**Saccharomyces cerevisiae GIM5 Prefoldin subunit 5**

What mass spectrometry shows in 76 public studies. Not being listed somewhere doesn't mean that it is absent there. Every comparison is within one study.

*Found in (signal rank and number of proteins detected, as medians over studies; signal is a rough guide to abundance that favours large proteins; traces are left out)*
* cultured cells: #1100 of 3200 (73 studies, middle half 850 to 1300)
* colonies: #1200 of 2500 (1 study)
* meiotic cells: #1300 of 2600 (1 study)

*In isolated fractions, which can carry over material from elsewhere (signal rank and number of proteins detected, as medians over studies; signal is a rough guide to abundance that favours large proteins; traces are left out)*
* cultured cells, soluble fraction: #570 of 2700 (1 study)
* cultured cells, cytosol: #590 of 2600 (1 study)

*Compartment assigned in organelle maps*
* cytosol: yeast cells

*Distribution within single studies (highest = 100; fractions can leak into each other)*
* fractions of cultured cells: whole 100, crude membranes 25, carbonate-washed membranes 19, ER membranes, Rtn1 immunoisolation 3
* fractions of cultured cells: cytosol 100, 3,000 g pellet 27, 12,000 g pellet 25, 24,000 g pellet 23, down to 78,000 g pellet 7

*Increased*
* Saccharomyces cerevisiae chemostat cultures at dilution rate 0.2 per hour; nitrogen limitation (C/N 50) vs carbon limitation: 6.9x (n=2)
* Saccharomyces cerevisiae chemostat cultures at dilution rate 0.2 per hour; nitrogen limitation (C/N 115) vs carbon limitation: 7.4x (n=2)
* Saccharomyces cerevisiae cells; 37 °C for 60 min vs 25 °C, Hsf1-depleted Msn2/4-deleted cells: 2.6x (n=3)
* Saccharomyces cerevisiae cells; Hsf1 depletion with Msn2/Msn4 deletion vs wild type, at 37 °C for 60 min: 3.4x (n=3)
* Saccharomyces cerevisiae anchor-away strain cells; 42 °C for 30 min vs 25 °C, Hsf1-depleted Msn2/4-deleted cells: 2.3x (n=3)
* clarified lysate of Saccharomyces cerevisiae BY4742 cells from log-phase culture; desiccated and rehydrated soluble fraction vs total lysate: 2.1x (n=3)

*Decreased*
* whole cells of Saccharomyces cerevisiae strain BY4741; oleate vs glucose as carbon source: 1.9x (n=4)